ZFYVE27 – Protrudin in Homo sapiens

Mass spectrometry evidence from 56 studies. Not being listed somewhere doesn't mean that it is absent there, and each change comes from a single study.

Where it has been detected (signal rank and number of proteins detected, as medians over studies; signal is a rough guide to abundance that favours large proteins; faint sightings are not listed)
T-REx-293 cells [no. 2000 of 8900 (1 study)]
MEG-01 cells [no. 2700 of 7400 (1 study)]
K029A cells [no. 2900 of 6300 (1 study)]
differentiated neural progenitor cells [no. 3100 of 5900 (1 study)]
bile duct [no. 2900 of 4600 (1 study)]
A549 cells (Homo sapiens with Influenza A virus) [no. 4100 of 8800 (2 studies, 3900 to 4300)]
iPSC-derived dopaminergic neurons [no. 4100 of 8800 (1 study)]
N/TERT-1 keratinocytes [no. 3800 of 6900 (1 study)]
OVCAR-3 cells [no. 4100 of 7300 (1 study)]
OV231 cells [no. 4300 of 7200 (1 study)]
A549 cells [no. 4700 of 8400 (2 studies, 4200 to 5100)]
OV81.2 cells [no. 4400 of 7200 (1 study)]
PC-3 cells [no. 4200 of 6500 (2 studies, 2200 to 6200)]
HEK293T cells [no. 4900 of 8200 (2 studies, 3700 to 6000)]
NCI-H929 cells [no. 5100 of 8500 (1 study)]
Flp-In T-REx 293 cells [no. 5100 of 8300 (1 study)]
HCT116 cells [no. 5500 of 9100 (2 studies, 3900 to 7100)]
JJN-3 cells [no. 5400 of 8400 (1 study)]
HEK293 cells [no. 5600 of 9000 (5 studies, 4700 to 7300)]
HepG2 cells [no. 5400 of 8200 (1 study)]
SH-SY5Y cells [no. 5700 of 8900 (2 studies, 5600 to 5800)]
SK-MEL-147 cells [no. 5500 of 8000 (1 study)]
SK-MEL-2 cells [no. 5600 of 8000 (1 study)]
D283 Med cells [no. 6100 of 9600 (1 study)]
HT-29 cells [no. 6200 of 9400 (2 studies, 5600 to 6800)]
HT-1080 cells [no. 6100 of 8900 (1 study)]
iPSC-derived cardiomyocytes [no. 7100 of 11000 (1 study)]
MDA-MB-468 cells [no. 7200 of 11000 (1 study)]
SK-MEL-28 cells [no. 7200 of 11000 (1 study)]

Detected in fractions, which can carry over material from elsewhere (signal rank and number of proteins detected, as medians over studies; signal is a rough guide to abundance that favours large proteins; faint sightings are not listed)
HEK293T cells, REEP5-positive ER membrane vesicles [no. 500 of 3700 (1 study)]

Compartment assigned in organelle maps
Golgi apparatus, including endosome and lysosome [HCC827 cells, U251 cells]
endoplasmic reticulum [HEK293 cells, iNeurons]
nuclear outer membrane-endoplasmic reticulum membrane network [HEK293 cells]

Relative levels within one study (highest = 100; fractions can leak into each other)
biliary tract cancer cell lines 100, kidney cancer cell lines 40, endometrium cancer cell lines 36, large intestine cancer cell lines 34, down to pleura cancer cell lines 17
SUM149PT cells 100, MDA-MB-157 cells 59, CAL-51 cells 51, T47D cells 47, down to HCC38 cells 39
SUM185PE cells 100, MDA-MB-231 cells 80, HCC1937 cells 74, MDA-MB-468 cells 71, down to HCC2157 cells 52
fractions of HEK293T cells: REEP5-positive ER membrane vesicles 100, microsomes 7, whole 4
fractions of HEK293T cells: SEC61b-positive ER membrane vesicles 100, microsomes 17, whole 5

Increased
riboflavin-deficient vs 1 µM riboflavin medium, 144 h, in human A375 melanoma cells: 1.7x (n=5)
5 µM FRB44 vs untreated, in patient-derived GNS166 glioma stem cells cultured as adherent neural stem cell cultures: 1.5x (n=4)
5 µM FRB56 vs untreated, in patient-derived GNS166 glioma stem cells cultured as adherent neural stem cell cultures: 1.7x (n=4)
auxin-induced UPF1 depletion (18 h) vs DMSO, in human HCT116 cells with auxin-inducible degron-tagged UPF1: 1.5x (n=5)
MG132 vs DMSO in complete medium, in human HEK293T cells: 3.2x (n=4)
MG132 vs DMSO in cysteine-free medium, in human HEK293T cells: 1.7x (n=4)
Ngn2-induced neurons (18 days) vs hiPSCs, in human hiPSC-derived Ngn2-induced neurons vs human hiPSCs: 4.9x (n=2)
day 1 vs day 0 of neuronal differentiation, in H9 human embryonic stem cells differentiating into induced neurons by NGN2 induction: 1.6x (n=2)
day 2 vs day 0 of neuronal differentiation, in H9 human embryonic stem cells differentiating into induced neurons by NGN2 induction: 1.7x (n=2)
day 4 vs day 0 of neuronal differentiation, in H9 human embryonic stem cells differentiating into induced neurons by NGN2 induction: 1.3x (n=2)
day 6 vs day 0 of neuronal differentiation, in H9 human embryonic stem cells differentiating into induced neurons by NGN2 induction: 1.6x (n=2); this study has 3 more such comparisons
day 4 of differentiation vs day 0 iPSCs, in human Ff-I01 iPSCs differentiated into hepatocyte-like cells in 2D culture: 2.6x (n=2)
day 7 of differentiation vs day 0 iPSCs, in human Ff-I01 iPSCs differentiated into hepatocyte-like cells in 2D culture: 3.9x (n=3)
day 9 of differentiation vs day 0 iPSCs, in human Ff-I01 iPSCs differentiated into hepatocyte-like cells in 2D culture: 3.7x (n=3)
day 11 of differentiation vs day 0 iPSCs, in human Ff-I01 iPSCs differentiated into hepatocyte-like cells in 2D culture: 4.3x (n=3); this study has 3 more such comparisons
imatinib-resistant ImR vs parental K562, both drug-free, in human K562 chronic myeloid leukemia cells and their imatinib-resistant derivative ImR: 1.4x (n=4)
CL1-5 cell line vs CL1-0 cell line, in membrane proteins from human lung adenocarcinoma cell lines: 1.8x (n=3)
STARD7 shRNA knockdown vs control shRNA, in human MCF7 breast cancer cells: 4x (n=3)
wheldone (1 µM, 24 h) vs DMSO, in human OV231 ovarian cancer cells: 1.6x (n=3)
day 3 vs day 0 of neuronal induction, 2D culture, in human ReNcell neural stem cells differentiated into neurons: 1.7x (n=2)
day 8 vs day 0 of neuronal induction, 2D culture, in human ReNcell neural stem cells differentiated into neurons: 2.6x (n=2)
day 18 vs day 0 of neuronal induction, 2D culture, in human ReNcell neural stem cells differentiated into neurons: 1.6x (n=2)
day 8 vs day 0 of neuronal induction, 3D culture, in human ReNcell neural stem cells differentiated into neurons: 1.5x (n=2)
day 18 vs day 0 of neuronal induction, 3D culture, in human ReNcell neural stem cells differentiated into neurons: 2x (n=2)
differentiation for 10 days vs undifferentiated, wild type, in human SH-SY5Y neuroblastoma cells: 1.8x (n=3)
EL133 vs Bardoxolone, in human U2OS cells: 2.2x (n=4)

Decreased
prototypic OROV BeAn infection vs mock, in brain organoids derived from human induced pluripotent stem cells: 2x (n=3)
chronic BRAF-inhibitor resistant vs parental, both DMSO-treated, in human K029A melanoma cells: 2x (n=3)
CDS2 knockout vs control sgRNA, in human SK-MEL-2 melanoma cells: 1.6x (n=4)
Bardoxolone vs DMSO, in human U2OS cells: 1.9x (n=4)

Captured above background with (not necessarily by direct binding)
anti-PDZD8 immunoprecipitation vs no-antibody control, in immunoprecipitates from DSP-crosslinked human HCT116 cells: quantified only in PDZD8 IP (n=3)
anti-Protrudin immunoprecipitation vs no-antibody control, in immunoprecipitates from DSP-crosslinked human HCT116 cells: quantified only in Protrudin IP (n=3)
FLAG-SCRIB pull-down vs control pull-down, in anti-FLAG pull-downs from human HEK293T cells: quantified only in SCRIB bait (n=9)
TurboID-TMEM120A vs TurboID-NES, in streptavidin pull-downs from ER membrane fractions of human HEK293T cells treated with oleic acid: 7.4x (n=3)

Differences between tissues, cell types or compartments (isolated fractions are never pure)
microsomes vs cell lysate, in human HEK293T cells expressing cleavable epitope-tagged REEP5: 1.8x higher (n=3)

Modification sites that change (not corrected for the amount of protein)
S14 phosphorylation (Q5T4F4): CRP-XL (10 µg/ml, 5 min) vs resting, in washed blood platelets from healthy adult volunteers: 2.1x higher (n=5)
S16 phosphorylation (Q5T4F4): 10% serum (10 min) vs untreated, in human HaCaT cells: 4.8x higher (n=4)
S16 phosphorylation (Q5T4F4): 10% serum (10 min) vs untreated, in human ML-1 cells: 1.7x higher (n=4)